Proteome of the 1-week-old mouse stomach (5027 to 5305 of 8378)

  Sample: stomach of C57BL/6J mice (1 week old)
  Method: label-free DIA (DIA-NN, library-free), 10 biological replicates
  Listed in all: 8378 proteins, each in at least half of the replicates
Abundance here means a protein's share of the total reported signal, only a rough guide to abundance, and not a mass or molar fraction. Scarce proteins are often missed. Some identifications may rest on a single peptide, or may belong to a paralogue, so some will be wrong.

symbol,description,amount (ppm),seen in
Rem1,GTP-binding protein REM 1,10,10/10
Srgap2,SLIT-ROBO Rho GTPase-activating protein 2,10,10/10
Gripap1,GRIP1-associated protein 1,10,10/10
Rpf2,Ribosome production factor 2 homolog,10,10/10
Qtrt2,Queuine tRNA-ribosyltransferase accessory subunit 2,10,10/10
Cdk7,Cyclin-dependent kinase 7,10,9/10
Rcl1,RNA 3'-terminal phosphate cyclase-like protein,10,10/10
Med15,Mediator of RNA polymerase II transcription subunit 15,10,10/10
Pkp4,Plakophilin-4,10,10/10
Gtf2e1,General transcription factor IIE subunit 1,10,10/10
Vps53,Vacuolar protein sorting-associated protein 53 homolog,10,10/10
Wdhd1,WD repeat and HMG-box DNA-binding protein 1,10,10/10
Naa30,N-alpha-acetyltransferase 30,10,10/10
Acot11,Acyl-coenzyme A thioesterase 11,10,10/10
Nol11,Nucleolar protein 11,10,10/10
Dgkz,Diacylglycerol kinase zeta,10,10/10
D17h6s53e,Uncharacterized protein C6orf47 homolog,10,10/10
Rdh16,Retinol dehydrogenase 16,10,9/10
Acp3,Prostatic acid phosphatase,10,10/10
Pih1d1,PIH1 domain-containing protein 1,10,10/10
Aspdh,Aspartate dehydrogenase domain-containing protein,10,7/10
Fam171a2,Protein FAM171A2,10,10/10
Trim33,E3 ubiquitin-protein ligase TRIM33,10,10/10
Chmp7,Charged multivesicular body protein 7,10,10/10
Ddx47,Probable ATP-dependent RNA helicase DDX47,10,10/10
Cgref1,Cell growth regulator with EF hand domain protein 1,10,10/10
Adissp,Adipose-secreted signaling protein,10,10/10
Pnliprp2,Pancreatic lipase-related protein 2,10,8/10
Lbh,Protein LBH,10,7/10
Plcg1,"1-phosphatidylinositol 4,5-bisphosphate phosphodiesterase gamma-1",10,10/10
Dglucy,"D-glutamate cyclase, mitochondrial",10,10/10
Tbc1d9b,TBC1 domain family member 9B,10,10/10
Ark2n,Protein ARK2N,10,8/10
Klc3,Kinesin light chain 3,9.9,10/10
Mrps11,Small ribosomal subunit protein uS11m,9.9,10/10
Kctd14,Potassium channel tetramerisation domain-containing 14,9.9,10/10
Il18,Interleukin-18,9.9,10/10
Elapor1,Endosome/lysosome-associated apoptosis and autophagy regulator 1,9.9,10/10
Cers4,Ceramide synthase 4,9.9,10/10
Mmp14,Matrix metalloproteinase-14,9.9,10/10
Abhd5,1-acylglycerol-3-phosphate O-acyltransferase ABHD5,9.9,10/10
Ldlr,Low-density lipoprotein receptor,9.9,10/10
Celsr1,Cadherin EGF LAG seven-pass G-type receptor 1,9.9,10/10
Dhrs3,Short-chain dehydrogenase/reductase 3,9.9,10/10
Pgm2l1,"Glucose 1,6-bisphosphate synthase",9.9,10/10
Msl1,Male-specific lethal 1 homolog,9.9,7/10
Perp,p53 apoptosis effector related to PMP-22,9.9,10/10
Ubr7,Putative E3 ubiquitin-protein ligase UBR7,9.9,10/10
Morf4l1,Mortality factor 4-like protein 1,9.9,10/10
Dlg3,Disks large homolog 3,9.9,10/10
Synrg,Synergin gamma,9.9,10/10
Slc7a8,Large neutral amino acids transporter small subunit 2,9.9,8/10
Cracd,Capping protein-inhibiting regulator of actin dynamics,9.9,10/10
Il36g,Interleukin-36 gamma,9.9,9/10
Vcam1,Vascular cell adhesion protein 1,9.8,10/10
Carnmt1,Carnosine N-methyltransferase,9.8,10/10
Itprid2,Protein ITPRID2,9.8,10/10
Ttl,Tubulin--tyrosine ligase,9.8,10/10
Rnf113a2,Ring finger protein 113A2,9.8,10/10
Dnaaf10,Dynein axonemal assembly factor 10,9.8,10/10
Mafg,Transcription factor MafG,9.8,6/10
Tapt1,Transmembrane anterior posterior transformation protein 1,9.8,10/10
Akap9,A-kinase anchor protein 9,9.8,10/10
Add2,Beta-adducin,9.8,10/10
Gls2,"Glutaminase liver isoform, mitochondrial",9.8,9/10
Rpp30,Ribonuclease P protein subunit p30,9.8,10/10
Vwa1,von Willebrand factor A domain-containing protein 1,9.8,10/10
Pi4k2a,Phosphatidylinositol 4-kinase type 2-alpha,9.8,10/10
Itm2a,Integral membrane protein 2A,9.8,10/10
Abcc9,ATP-binding cassette sub-family C member 9,9.8,10/10
Ushbp1,Harmonin-binding protein USHBP1,9.8,10/10
Prim2,DNA primase large subunit,9.8,10/10
Scaf11,SR-related CTD-associated factor 11,9.8,10/10
Dhrs11,Dehydrogenase/reductase SDR family member 11,9.7,10/10
Rilpl1,RILP-like protein 1,9.7,10/10
Ipo8,Importin-8,9.7,10/10
Alkbh6,Probable RNA/DNA demethylase ALKBH6,9.7,10/10
Mgat1,"Alpha-1,3-mannosyl-glycoprotein 2-beta-N-acetylglucosaminyltransferase",9.7,10/10
Kif1c,Kinesin-like protein KIF1C,9.7,10/10
Pgpep1,Pyroglutamyl-peptidase 1,9.7,10/10
Eif2d,Eukaryotic translation initiation factor 2D,9.7,10/10
Commd1,COMM domain-containing protein 1,9.7,10/10
Il36a,Interleukin-36 alpha,9.7,10/10
Krt6b,"Keratin, type II cytoskeletal 6B",9.7,9/10
Cntn1,Contactin-1,9.7,10/10
Cdh5,Cadherin-5,9.6,10/10
Gstm7,Glutathione S-transferase Mu 7,9.6,10/10
Fads2,Acyl-CoA 6-desaturase,9.6,10/10
Ints9,Integrator complex subunit 9,9.6,10/10
Tmem115,Transmembrane protein 115,9.6,9/10
Ccdc167,Coiled-coil domain-containing protein 167,9.6,10/10
Acox3,Peroxisomal acyl-coenzyme A oxidase 3,9.6,10/10
Scn7a,Sodium channel protein type 7 subunit alpha,9.6,9/10
Golm2,Protein GOLM2,9.6,10/10
Gbp7,Guanylate-binding protein 7,9.6,10/10
Man1a2,"Mannosyl-oligosaccharide 1,2-alpha-mannosidase IB",9.6,10/10
Sowahc,Ankyrin repeat domain-containing protein SOWAHC,9.6,10/10
Fgl2,Fibroleukin,9.6,10/10
Chmp6,Charged multivesicular body protein 6,9.6,10/10
Homer3,Homer protein homolog 3,9.6,10/10
Mtus1,Microtubule-associated tumor suppressor 1 homolog,9.6,10/10
Atn1,Atrophin-1,9.6,8/10
Rnf14,E3 ubiquitin-protein ligase RNF14,9.6,10/10
Trip4,Activating signal cointegrator 1,9.6,10/10
Fa2h,Fatty acid 2-hydroxylase,9.6,10/10
Penk,Proenkephalin-A,9.6,10/10
Slc25a15,Mitochondrial ornithine transporter 1,9.6,10/10
Ctnnbip1,Beta-catenin-interacting protein 1,9.6,10/10
Wdr70,WD repeat-containing protein 70,9.6,10/10
Dpyd,Dihydropyrimidine dehydrogenase [NADP(+)],9.6,10/10
Mrpl32,Large ribosomal subunit protein bL32m,9.5,10/10
Ube2c,Ubiquitin-conjugating enzyme E2 C,9.5,10/10
Msto1,Protein misato homolog 1,9.5,10/10
Plekha7,Pleckstrin homology domain-containing family A member 7,9.5,10/10
Rab4a,Ras-related protein Rab-4A,9.5,10/10
Cda,Cytidine deaminase,9.5,10/10
Elmod2,ELMO domain-containing protein 2,9.5,10/10
Eml3,Echinoderm microtubule-associated protein-like 3,9.5,10/10
Igkv10-96,Immunoglobulin kappa variable 10-96,9.5,10/10
Tmem120a,Transmembrane protein 120A,9.5,10/10
Derl2,Derlin-2,9.5,8/10
Glod5,Glyoxalase domain-containing protein 5,9.5,10/10
Tha1,L-threonine aldolase,9.5,10/10
Xirp2,Xin actin-binding repeat-containing protein 2,9.5,8/10
Rusf1,RUS family member 1,9.5,10/10
Sh3gl2,Endophilin-A1,9.5,10/10
Capn5,Calpain-5,9.5,10/10
Frmd8,FERM domain-containing protein 8,9.5,10/10
Alkbh3,Alpha-ketoglutarate-dependent dioxygenase alkB homolog 3,9.5,10/10
Cmtm4,CKLF-like MARVEL transmembrane domain-containing protein 4,9.5,9/10
Glmn,Glomulin,9.5,10/10
Zswim8,Zinc finger SWIM domain-containing protein 8,9.5,10/10
Ascc2,Activating signal cointegrator 1 complex subunit 2,9.5,10/10
Heatr5b,HEAT repeat-containing protein 5B,9.5,10/10
P2rx4,P2X purinoceptor 4,9.5,10/10
Med17,Mediator of RNA polymerase II transcription subunit 17,9.5,10/10
Usp46,Ubiquitin carboxyl-terminal hydrolase 46,9.5,10/10
Prdm16,Histone-lysine N-methyltransferase PRDM16,9.4,9/10
Vsig10l,V-set and immunoglobulin domain-containing protein 10-like,9.4,10/10
Tyms,Thymidylate synthase,9.4,10/10
Syk,Tyrosine-protein kinase SYK,9.4,10/10
Mark3,MAP/microtubule affinity-regulating kinase 3,9.4,10/10
Znf652,Zinc finger protein 652,9.4,9/10
Cers6,Ceramide synthase 6,9.4,10/10
Fzd2,Frizzled-2,9.4,8/10
Wdr36,WD repeat domain 36,9.4,10/10
Pf4,Platelet factor 4,9.4,10/10
Adam17,Disintegrin and metalloproteinase domain-containing protein 17,9.4,10/10
Pik3c3,Phosphatidylinositol 3-kinase catalytic subunit type 3,9.4,10/10
Limd2,LIM domain-containing protein 2,9.4,9/10
Rhpn2,Rhophilin-2,9.4,10/10
Gsdma2,Gasdermin-A2,9.4,9/10
Anxa13,Annexin A13,9.4,9/10
Rpl7l1,Large ribosomal subunit protein uL30-like 1,9.4,10/10
Xpnpep3,Xaa-Pro aminopeptidase 3,9.4,10/10
Tbc1d5,TBC1 domain family member 5,9.4,10/10
Brcc3,Lys-63-specific deubiquitinase BRCC36,9.4,10/10
Mt4,Metallothionein-4,9.4,10/10
Smg8,Nonsense-mediated mRNA decay factor SMG8,9.4,10/10
Dclk1,Serine/threonine-protein kinase DCLK1,9.4,10/10
Cd59a,CD59A glycoprotein,9.4,10/10
Mmrn2,Multimerin-2,9.4,10/10
Arhgef25,Rho guanine nucleotide exchange factor 25,9.3,10/10
Pla2g4c,Cytosolic phospholipase A2 gamma,9.3,10/10
Trio,Triple functional domain protein,9.3,10/10
Vrk3,Serine/threonine-protein kinase VRK3,9.3,10/10
Ldb1,LIM domain-binding protein 1,9.3,10/10
Cgnl1,Cingulin-like protein 1,9.3,10/10
Ptprm,Receptor-type tyrosine-protein phosphatase mu,9.3,10/10
Smug1,Single-strand selective monofunctional uracil DNA glycosylase,9.3,10/10
Lrrc1,Leucine-rich repeat-containing protein 1,9.3,10/10
Emg1,Ribosomal RNA small subunit methyltransferase NEP1,9.3,10/10
Mocos,Molybdenum cofactor sulfurase,9.3,10/10
Bola3,BolA-like protein 3,9.3,7/10
Bcar1,Breast cancer anti-estrogen resistance protein 1,9.3,10/10
Axl,Tyrosine-protein kinase receptor UFO,9.3,10/10
Dtd2,D-aminoacyl-tRNA deacylase 2,9.3,10/10
Pdpk1,3-phosphoinositide-dependent protein kinase 1,9.3,10/10
Jmjd1c,Probable JmjC domain-containing histone demethylation protein 2C,9.3,10/10
Exosc2,Exosome complex component RRP4,9.3,10/10
Vps37c,Vacuolar protein sorting-associated protein 37C,9.3,10/10
Yif1a,Protein YIF1A,9.3,10/10
Dnajc5,DnaJ homolog subfamily C member 5,9.3,10/10
Ubac2,Ubiquitin-associated domain-containing protein 2,9.3,10/10
Meak7,MTOR-associated protein MEAK7,9.3,10/10
Mdn1,Midasin,9.3,10/10
Leo1,RNA polymerase-associated protein LEO1,9.3,10/10
Cc2d1a,Coiled-coil and C2 domain-containing protein 1A,9.3,10/10
Gp2,Pancreatic secretory granule membrane major glycoprotein GP2,9.2,7/10
2200002D01Rik,RIKEN cDNA 2200002D01 gene,9.2,6/10
Dennd10,DENN domain-containing protein 10,9.2,10/10
Frmd4a,FERM domain-containing protein 4A,9.2,10/10
Eogt,EGF domain-specific O-linked N-acetylglucosamine transferase,9.2,10/10
Ankhd1,Ankyrin repeat and KH domain-containing 1,9.2,10/10
Fam32a,Protein FAM32A,9.2,10/10
Dpp8,Dipeptidyl peptidase 8,9.2,10/10
Nrbp1,Nuclear receptor-binding protein,9.2,10/10
Igsf8,Immunoglobulin superfamily member 8,9.2,10/10
Pnlip,Pancreatic triacylglycerol lipase,9.2,6/10
Commd7,COMM domain-containing protein 7,9.2,10/10
Nlrp4c,"NACHT, LRR and PYD domains-containing protein 4C",9.2,6/10
Cmtm3,CKLF-like MARVEL transmembrane domain-containing protein 3,9.2,10/10
Map3k5,Mitogen-activated protein kinase kinase kinase 5,9.2,10/10
Q9D937,Uncharacterized protein C11orf98 homolog,9.2,10/10
Ctsk,Cathepsin K,9.2,10/10
Tbk1,Serine/threonine-protein kinase TBK1,9.2,10/10
Eef1akmt1,EEF1A lysine methyltransferase 1,9.2,10/10
Vma22,Vacuolar ATPase assembly protein VMA22,9.2,10/10
C1s1,Complement C1s-1 subcomponent,9.2,10/10
Gbp9,Guanylate-binding protein 9,9.2,10/10
Rims1,Regulating synaptic membrane exocytosis protein 1,9.2,8/10
Slurp2,Secreted Ly-6/uPAR domain-containing protein 2,9.2,10/10
Slc4a7,Sodium bicarbonate cotransporter 3,9.2,10/10
Uros,Uroporphyrinogen-III synthase,9.2,9/10
Zeb2,Zinc finger E-box-binding homeobox 2,9.1,10/10
Gbp2,Guanylate-binding protein 2,9.1,10/10
Pop1,"Processing of 1, ribonuclease P/MRP family, (S. cerevisiae)",9.1,10/10
Tmem230,Transmembrane protein 230,9.1,10/10
Aifm2,Ferroptosis suppressor protein 1,9.1,10/10
Ankrd46,Ankyrin repeat domain-containing protein 46,9.1,10/10
Alkbh5,RNA demethylase ALKBH5,9.1,10/10
Pus10,tRNA pseudouridine synthase Pus10,9.1,10/10
Ranbp10,Ran-binding protein 10,9.1,10/10
Avil,Advillin,9.1,10/10
Trappc13,Trafficking protein particle complex subunit 13,9.1,10/10
Surf6,Surfeit locus protein 6,9.1,10/10
Adap1,ArfGAP with dual PH domains 1,9.1,10/10
Flad1,FAD synthase,9.1,10/10
Ankrd28,Serine/threonine-protein phosphatase 6 regulatory ankyrin repeat subunit A,9.1,10/10
Vipas39,Spermatogenesis-defective protein 39 homolog,9.1,10/10
Selenow,Selenoprotein W,9.1,10/10
Frzb,Secreted frizzled-related protein 3,9.1,10/10
Btaf1,B-TFIID TATA-box-binding protein-associated factor 1,9.1,10/10
Ugt1a1,UDP-glucuronosyltransferase 1A1,9.1,10/10
Csf1r,Macrophage colony-stimulating factor 1 receptor,9.1,10/10
Pxk,PX domain-containing protein kinase-like protein,9.1,10/10
Mgp,Matrix Gla protein,9.1,9/10
Eif4e2,Eukaryotic translation initiation factor 4E type 2,9,10/10
Plpp2,Phospholipid phosphatase 2,9,7/10
Ptpmt1,Phosphatidylglycerophosphatase and protein-tyrosine phosphatase 1,9,10/10
Ndufaf4,NADH dehydrogenase [ubiquinone] 1 alpha subcomplex assembly factor 4,9,10/10
Nob1,RNA-binding protein NOB1,9,10/10
Lrrfip2,Leucine-rich repeat flightless-interacting protein 2,9,10/10
Aida,"Axin interactor, dorsalization-associated protein",9,10/10
Tcirg1,V-type proton ATPase subunit a,9,10/10
Lipe,Hormone-sensitive lipase,9,10/10
Magi1,"Membrane-associated guanylate kinase, WW and PDZ domain-containing protein 1",9,10/10
Ca12,Carbonic anhydrase 12,9,9/10
Nmt2,Glycylpeptide N-tetradecanoyltransferase 2,9,10/10
Ptar1,Protein prenyltransferase alpha subunit repeat-containing 1,9,10/10
Serinc1,Serine incorporator 1,9,10/10
Wdr44,WD repeat-containing protein 44,9,10/10
Adarb1,Double-stranded RNA-specific editase 1,9,10/10
Arid2,AT-rich interactive domain-containing protein 2,9,10/10
Tecpr1,Tectonin beta-propeller repeat-containing protein 1,9,10/10
Pithd1,PITH domain-containing protein 1,9,10/10
Hsd11b2,11-beta-hydroxysteroid dehydrogenase type 2,9,10/10
Rprd2,Regulation of nuclear pre-mRNA domain-containing protein 2,9,10/10
Dcun1d5,DCN1-like protein 5,9,10/10
Itpkb,Kinase,9,10/10
Ints6,Integrator complex subunit 6,9,10/10
Mucl3,Mucin-like protein 3,9,10/10
Abi2,Abl interactor 2,9,10/10
Prcc,Papillary Renal Cell carcinoma (Translocation-associated),9,10/10
Kank1,KN motif and ankyrin repeat domains 1,9,10/10
Cic,Protein capicua homolog,9,10/10
Cdk12,Cyclin-dependent kinase 12,9,10/10
Ascc1,Activating signal cointegrator 1 complex subunit 1,9,10/10
Prkab2,5'-AMP-activated protein kinase subunit beta-2,9,10/10
Rab38,Ras-related protein Rab-38,9,10/10
Dbr1,Lariat debranching enzyme,9,10/10
Fuca2,Plasma alpha-L-fucosidase,9,10/10
Cdkn1c,Cyclin-dependent kinase inhibitor 1C,9,10/10
Hs2st1,Heparan sulfate 2-O-sulfotransferase 1,9,10/10
Prmt3,Protein arginine N-methyltransferase 3,9,10/10
Ddx27,Probable ATP-dependent RNA helicase DDX27,8.9,10/10
Lrrc20,Leucine-rich repeat-containing protein 20,8.9,10/10
Hemk2,Methyltransferase HEMK2,8.9,10/10
Hnmt,Histamine N-methyltransferase,8.9,10/10